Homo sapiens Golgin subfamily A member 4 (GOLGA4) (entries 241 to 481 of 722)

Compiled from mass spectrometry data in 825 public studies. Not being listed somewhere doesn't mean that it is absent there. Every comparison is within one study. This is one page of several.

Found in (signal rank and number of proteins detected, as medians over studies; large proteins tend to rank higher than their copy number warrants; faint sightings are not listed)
  CD34+ hematopoietic stem/progenitor cells [no. 2000 of 7000 (1 study)]
  patient-derived glioblastoma cells [no. 1600 of 4100 (1 study)]
  prostate tumor orthograft (Homo sapiens with Mus musculus) [no. 1300 of 2700 (1 study)]
  U1 cells (Homo sapiens with Human immunodeficiency virus 1) [no. 2000 of 6400 (1 study)]
  D283 Med cells [no. 2400 of 9600 (1 study)]
  coronary artery smooth muscle cells [no. 1500 of 3600 (2 studies, 1100 to 1900)]
  colon goblet cells [no. 2000 of 6800 (1 study)]
  Ishikawa cells [no. 1800 of 5400 (2 studies, 900 to 2700)]
  kidney cortex [no. 2000 of 6200 (1 study)]
  colon mucosa [no. 1700 of 4600 (2 studies, 1500 to 1900)]
  A375 cells [no. 1900 of 6100 (11 studies, middle half 1500 to 2500)]
  low-grade serous ovarian carcinoma cell lines [no. 1900 of 5500 (1 study)]
  T-REx-293 cells [no. 2100 of 7100 (2 studies, 1700 to 2500)]
  Mast97 cells [no. 2400 of 8700 (1 study)]
  pancreatic cancer cell lines [no. 1500 of 3500 (1 study)]
  colorectal tumor [no. 2300 of 8000 (2 studies, 820 to 3700)]
  PC-3 cells [no. 1800 of 5200 (9 studies, middle half 960 to 2800)]
  tumor pericytes [no. 1900 of 5600 (1 study)]
  hepatocytes [no. 1800 of 5100 (3 studies, 1400 to 2300)]
  LX-2 cells [no. 2200 of 7300 (2 studies, 540 to 3800)]
  RPE1 cells [no. 1700 of 4600 (3 studies, 800 to 2100)]
  EA.hy926 cells [no. 2300 of 7900 (2 studies, 1600 to 3000)]
  OVSAHO cells [no. 1800 of 5000 (1 study)]
  HFF-1 cells [no. 2200 of 7200 (2 studies, 1200 to 3200)]
  EBC-1 cells [no. 1800 of 5000 (2 studies, 300 to 3400)]
  NB1 cells [no. 2400 of 8300 (2 studies, 230 to 4500)]
  trophoblast stem cells [no. 1900 of 5200 (2 studies, 340 to 3400)]
  dermal lymphatic endothelial cells [no. 1800 of 4600 (1 study)]
  embryonic stem cells [no. 2200 of 7200 (5 studies, 660 to 3900)]
  SaOS-2 cells [no. 1900 of 5400 (2 studies, 1400 to 2400)]
  kidney tubules [no. 1900 of 5000 (1 study)]
  organotypic epidermis [no. 2200 of 6700 (1 study)]
  intestinal epithelial cell monolayers [no. 2000 of 5500 (1 study)]
  dermal fibroblasts [no. 1900 of 5300 (10 studies, middle half 1900 to 2600)]
  MAST109 cells [no. 2500 of 8700 (1 study)]
  synovial fibroblasts [no. 2100 of 6000 (1 study)]
  HepG2 cells [no. 2200 of 6700 (16 studies, middle half 1700 to 3600)]
  VM-Cub-1 cells [no. 1300 of 2400 (1 study)]
  NCI-H1975 cells [no. 2400 of 7900 (1 study)]
  OECM-1 cells [no. 2200 of 6700 (1 study)]
  keratinocytes [no. 1700 of 4200 (3 studies, 1200 to 2000)]
  OPM-2 cells [no. 2400 of 8100 (1 study)]
  N/TERT keratinocytes [no. 1900 of 4700 (1 study)]
  A431 cells [no. 2400 of 8000 (2 studies, 2000 to 2800)]
  iPSC-derived macrophages [no. 2600 of 9100 (1 study)]
  VCaP cells [no. 2200 of 6300 (2 studies, 930 to 3400)]
  U2OS cells [no. 2200 of 6600 (13 studies, middle half 1100 to 2800)]
  OKF6/TERT1 cells [no. 1800 of 4100 (1 study)]
  hCMEC/D3 cells [no. 2000 of 5500 (2 studies, 700 to 3400)]
  HPNE cells [no. 1900 of 4900 (1 study)]
  HCT116 cells [no. 2300 of 6700 (19 studies, middle half 1300 to 3700)]
  anterior lens capsule [no. 2000 of 5500 (1 study)]
  aortic smooth muscle cells [no. 2000 of 5300 (1 study)]
  pancreatic cancer cells [no. 2400 of 7000 (2 studies, 710 to 4000)]
  KCNR cells [no. 2600 of 8700 (1 study)]
  Jurkat cells [no. 2300 of 6700 (12 studies, middle half 2000 to 4100)]
  SW480 cells [no. 2400 of 6900 (7 studies, 1100 to 3300)]
  low-grade serous ovarian cancer cells [no. 1700 of 3400 (1 study)]
  OMM2.5 cells [no. 1700 of 3400 (1 study)]
  granulosa cells [no. 2100 of 5200 (2 studies, 1200 to 2900)]
  induced pluripotent stem cells [no. 2500 of 7700 (13 studies, middle half 2200 to 4900)]
  breast [no. 2200 of 5900 (1 study)]
  H1792 cells [no. 1600 of 2900 (1 study)]
  KM12 cells [no. 2100 of 5500 (2 studies, 1300 to 3000)]
  breast tumor [no. 2000 of 4900 (3 studies, 1900 to 3700)]
  HBLAK cells [no. 1400 of 2400 (1 study)]
  MFM223 and MDA-MB-231 cells [no. 2400 of 6900 (1 study)]
  iPSC-derived cardioids [no. 2000 of 4600 (1 study)]
  Huh-7 Lunet cells [no. 1500 of 2700 (1 study)]
  carotid atherosclerotic plaque [no. 1900 of 4400 (1 study)]
  kidney [no. 2300 of 6400 (1 study)]
  small airway [no. 1500 of 2600 (1 study)]
  A1847 cells [no. 1900 of 4400 (1 study)]
  HAP1 cells [no. 2500 of 7100 (10 studies, middle half 1900 to 3700)]
  MCF10A cells [no. 2500 of 7200 (5 studies, 1100 to 3700)]
  colon [no. 2000 of 4400 (5 studies, 990 to 2800)]
  CaOV3 cells [no. 2100 of 5000 (1 study)]
  KURAMOCHI cells [no. 2100 of 5100 (1 study)]
  colon organoids [no. 2200 of 5400 (2 studies, 1600 to 2800)]
  HEK293 Flp-In cells [no. 2700 of 8400 (1 study)]
  left ventricle [no. 2200 of 5600 (4 studies, 1400 to 3200)]
  bladder cancer cell lines [no. 2100 of 4900 (1 study)]
  SH-SY5Y cells [no. 2700 of 8000 (10 studies, middle half 2000 to 3500)]
  breast cell lines [no. 1400 of 2300 (1 study)]
  BT-474 cells [no. 2300 of 5800 (4 studies, 500 to 4300)]
  pancreatic tumor epithelium [no. 1700 of 3200 (1 study)]
  differentiated neural progenitor cells [no. 2300 of 5900 (1 study)]
  BxPC-3 cells [no. 1800 of 3400 (2 studies)]
  prostate cancer organoids [no. 2600 of 7100 (1 study)]
  HT-29 cells [no. 2800 of 8300 (4 studies, 210 to 4200)]
  SCC61 cells [no. 1700 of 3300 (1 study)]
  induced neurons [no. 2700 of 7600 (3 studies, 1300 to 3400)]
  peripheral blood mononuclear cells [no. 2400 of 6300 (3 studies, 2100 to 4500)]
  SK-N-SH cells (Homo sapiens with Severe acute respiratory syndrome coronavirus 2) [no. 2100 of 4600 (1 study)]
  H9 embryonic stem cells [no. 2100 of 4600 (1 study)]
  tumor-associated macrophages [no. 2100 of 4700 (2 studies, 1800 to 2400)]
  colon cancer cells [no. 2400 of 6100 (1 study)]
  HepAD38 cells [no. 2000 of 4400 (1 study)]
  hTERT-BJ-5ta fibroblasts [no. 1500 of 2300 (1 study)]
  RPTEC/TERT1 cells [no. 1800 of 3300 (2 studies, 1600 to 2000)]
  head and neck squamous cell carcinoma tumor [no. 3000 of 9200 (1 study)]
  Purkinje cells [no. 1800 of 3400 (1 study)]
  iPSC-derived astrocytes [no. 2600 of 6800 (4 studies, 1200 to 4000)]
  lymph node [no. 1400 of 2000 (1 study)]
  CD4+ CAR-T cells [no. 2200 of 5100 (1 study)]
  HCT-15 cells [no. 2400 of 5900 (2 studies, 1200 to 3600)]
  bone marrow mesenchymal stromal cells [no. 2200 of 4800 (2 studies, 1900 to 2500)]
  Huh1 cells [no. 2400 of 5900 (2 studies, 740 to 4100)]
  blood platelets [no. 2000 of 4100 (1 study)]
  urine [no. 1500 of 2300 (1 study)]
  A673 cells [no. 2400 of 5900 (2 studies, 1400 to 3500)]
  SGBS preadipocytes [no. 1600 of 2600 (1 study)]
  brain microvascular endothelial cells [no. 2300 of 5100 (4 studies, 1600 to 3200)]
  umbilical vein endothelial cells [no. 2400 of 5600 (4 studies, 1100 to 2900)]
  glioblastoma stem cells [no. 1700 of 2900 (2 studies, 1200 to 2200)]
  skin fibroblasts [no. 2100 of 4100 (6 studies, 1000 to 3800)]
  DLD-1 cells [no. 2600 of 6600 (5 studies, 1700 to 3900)]
  RMG-1 cells [no. 1600 of 2500 (1 study)]
  SK-MEL-147 cells [no. 2900 of 8000 (1 study)]
  SK-OV-3 cells [no. 2200 of 4400 (4 studies, 1700 to 3200)]
  lung microvascular endothelial cells [no. 2200 of 4600 (1 study)]
  SNU-387 cells [no. 2600 of 6300 (2 studies, 670 to 4500)]
  LP-1 cells [no. 3000 of 8100 (1 study)]
  SK-N-BE(2) cells [no. 2900 of 7600 (1 study)]
  PSN1 cells [no. 3100 of 8900 (1 study)]
  pancreas [no. 2600 of 6200 (3 studies, 1500 to 3000)]
  RERF-LC-KJ cells [no. 1900 of 3300 (1 study)]
  SKOV3-IP1 cells [no. 2600 of 6300 (1 study)]
  NCI-H292 cells [no. 2600 of 6000 (1 study)]
  H460 cells [no. 2300 of 4800 (2 studies, 520 to 4100)]
  Ramos cells [no. 2700 of 6700 (2 studies, 2600 to 2900)]
  JSQ-3 cells [no. 1900 of 3300 (1 study)]
  transplanted colon organoids [no. 2300 of 4700 (1 study)]
  OCI-AML2 cells [no. 1800 of 2700 (1 study)]
  OMM2.3 cells [no. 1900 of 3300 (1 study)]
  Calu-3 cells [no. 2900 of 7400 (2 studies, 1700 to 4200)]
  SK-MEL-239 cells [no. 2300 of 4700 (1 study)]
  SQ20B cells [no. 1900 of 3200 (1 study)]
  MNT-1 cells [no. 2600 of 5800 (2 studies, 2300 to 2900)]
  skin [no. 2300 of 4700 (5 studies, 730 to 3400)]
  HEK293T cells [no. 2700 of 6200 (25 studies, middle half 1600 to 3400)]
  adipose-derived stem cells [no. 1900 of 3100 (1 study)]
  Merkel cell carcinoma xenograft tumor (Homo sapiens with Mus musculus) [no. 3600 of 11000 (1 study)]
  gingival fibroblasts (Homo sapiens with Human alphaherpesvirus 1) [no. 2500 of 5200 (1 study)]
  podocytes [no. 1800 of 2700 (2 studies, 1700 to 1900)]
  right atrial appendage [no. 2200 of 3900 (1 study)]
  HUVEC-CS cells [no. 2700 of 5900 (1 study)]
  KGN cells [no. 2400 of 4600 (2 studies, 1700 to 3000)]
  HK-2 cells (Homo sapiens with Severe acute respiratory syndrome coronavirus 2) [no. 2300 of 4300 (1 study)]
  WaGa cells (Homo sapiens with Merkel cell polyomavirus) [no. 2300 of 4200 (1 study)]
  NT2 cells [no. 2800 of 6100 (2 studies, 1400 to 4100)]
  HMC3 cells [no. 3200 of 8100 (2 studies)]
  KM12C cells [no. 2900 of 6800 (1 study)]
  Flp-In T-REx 293 cells [no. 3200 of 8300 (1 study)]
  UM-UC-3 cells [no. 2600 of 5200 (1 study)]
  low-density neutrophils [no. 2000 of 3200 (1 study)]
  exocrine pancreas parenchyma [no. 2800 of 5900 (1 study)]
  U937 cells [no. 2700 of 5800 (5 studies, 750 to 3200)]
  A375R cells [no. 2700 of 5600 (1 study)]
  adrenal gland [no. 3000 of 6900 (2 studies, 2700 to 3300)]
  monocyte-derived macrophages [no. 2700 of 5700 (3 studies, 2200 to 3600)]
  articular chondrocytes [no. 3100 of 7200 (1 study)]
  KM12SM cells [no. 3000 of 6700 (1 study)]
  OVCAR-3 cells [no. 3400 of 8700 (2 studies, 3100 to 3600)]
  pancreatic stroma [no. 2700 of 5300 (1 study)]
  patient-derived tumoroids [no. 3000 of 6600 (1 study)]
  PEO1 cells [no. 2900 of 6300 (1 study)]
  RD cells [no. 3200 of 7700 (2 studies, 2500 to 4000)]
  platelets [no. 2100 of 3100 (1 study)]
  HFF-1 cells (Homo sapiens with Monkeypox virus) [no. 2000 of 3000 (1 study)]
  JHOC-5 cells [no. 3100 of 6900 (2 studies, 1700 to 4500)]
  tonsil [no. 2600 of 5000 (1 study)]
  exocrine pancreas [no. 2800 of 5800 (2 studies, 2800 to 2900)]
  skin organoid epidermis [no. 3100 of 7100 (1 study)]
  NT2-D1 cells [no. 2600 of 4800 (1 study)]
  lung adenocarcinoma cells [no. 3200 of 7100 (2 studies, 1100 to 5200)]
  KMS-34 cells [no. 2600 of 4700 (1 study)]
  endothelial cells [no. 2500 of 4300 (1 study)]
  MKL-1 cells (Homo sapiens with Merkel cell polyomavirus) [no. 2400 of 3900 (1 study)]
  cortical organoids [no. 2600 of 4900 (1 study)]
  cultured adipocytes [no. 2900 of 6000 (1 study)]
  cerebral organoids [no. 3000 of 6500 (6 studies, 1500 to 4700)]
  SW620 cells [no. 3200 of 7300 (2 studies, 2500 to 4000)]
  DAOY cells [no. 2900 of 5900 (2 studies, 2700 to 3200)]
  PeTa cells [no. 2300 of 3700 (1 study)]
  coronary artery endothelial cells [no. 2700 of 4800 (2 studies, 2000 to 3300)]
  interventricular septum [no. 2900 of 5400 (1 study)]
  HCC1937 cells [no. 2500 of 4100 (1 study)]
  HEK293 cells [no. 3300 of 7100 (25 studies, middle half 2100 to 4000)]
  hippocampus [no. 2500 of 4100 (1 study)]
  dental pulp stem cells [no. 2600 of 4400 (1 study)]
  Kasumi-1 cells [no. 2600 of 4300 (2 studies, 2400 to 2700)]
  HSMM-C3 cells [no. 2500 of 4100 (1 study)]
  ALL-SIL cells [no. 2300 of 3300 (1 study)]
  liver [no. 2900 of 5300 (7 studies, 1300 to 4300)]
  ovarian tumor [no. 3400 of 7300 (3 studies, 1500 to 3700)]
  143B cells [no. 2700 of 4500 (1 study)]
  OV231 cells [no. 3400 of 7200 (1 study)]
  LNCaP cells [no. 3200 of 6300 (5 studies, 870 to 4300)]
  RH36 cells [no. 2600 of 4300 (1 study)]
  Expi293F cells [no. 2400 of 3400 (1 study)]
  H1299 cells [no. 3500 of 7500 (2 studies, 2500 to 4600)]
  H4 cells [no. 2900 of 5100 (1 study)]
  iPSC-derived endothelial cells [no. 3300 of 6700 (1 study)]
  NCI-H2030 cells [no. 3600 of 7900 (1 study)]
  QH cells [no. 2400 of 3500 (1 study)]
  HEK293T cells (Homo sapiens with Severe acute respiratory syndrome coronavirus 2) [no. 3000 of 5200 (1 study)]
  monocytes [no. 2600 of 3900 (1 study)]
  LS174T cells [no. 3200 of 6000 (1 study)]
  H441 cells [no. 3600 of 7600 (3 studies, 2000 to 3900)]
  dentate gyrus [no. 2900 of 4900 (1 study)]
  SCaBER cells [no. 3100 of 5400 (1 study)]
  MOLT-4 cells [no. 3200 of 5600 (2 studies, 2700 to 3600)]
  high-grade glioma [no. 2900 of 4600 (1 study)]
  brain [no. 3200 of 5500 (2 studies, 2600 to 3700)]
  iPSC-derived cortical neurons [no. 2900 of 4600 (1 study)]
  AGS cells [no. 3100 of 5300 (3 studies, 2800 to 3300)]
  limbal epithelial stem cells [no. 2700 of 4100 (1 study)]
  NCI-H660 cells [no. 4200 of 9500 (1 study)]
  prostate cancer cells [no. 3900 of 8400 (2 studies, 2500 to 5400)]
  OE33 cells [no. 3200 of 5500 (1 study)]
  THP-1 cells [no. 3400 of 6000 (5 studies, 2300 to 4100)]
  22Rv1 cells [no. 3400 of 6000 (5 studies, 920 to 4300)]
  neural stem cells [no. 4000 of 8400 (2 studies, 3100 to 4900)]
  oral squamous cell carcinoma [no. 3000 of 4600 (1 study)]
  stem cell-derived islets [no. 3000 of 4700 (1 study)]
  SET-2 cells [no. 3400 of 5900 (1 study)]
  ovarian carcinoma [no. 3000 of 4400 (1 study)]
  iPSC-derived cardiac cells [no. 3700 of 6800 (1 study)]
  endothelial colony forming cells [no. 4100 of 8300 (1 study)]
  SW1463 cells [no. 4200 of 8600 (1 study)]
  white matter [no. 3700 of 6900 (1 study)]
  PL-21 cells [no. 3400 of 5700 (1 study)]
  pelvis bone marrow [no. 3300 of 5500 (1 study)]
  skull [no. 3200 of 5100 (1 study)]
  lung tumor [no. 3500 of 5800 (2 studies, 2300 to 4600)]
  neural progenitor cells [no. 3900 of 7500 (2 studies, 3900 to 4000)]
  OV81.2 cells [no. 3900 of 7200 (1 study)]
  HEL92.1.7 cells [no. 3500 of 5800 (1 study)]
  jejunal enterocytes [no. 3600 of 6200 (1 study)]
  blood neutrophils [no. 3300 of 5000 (1 study)]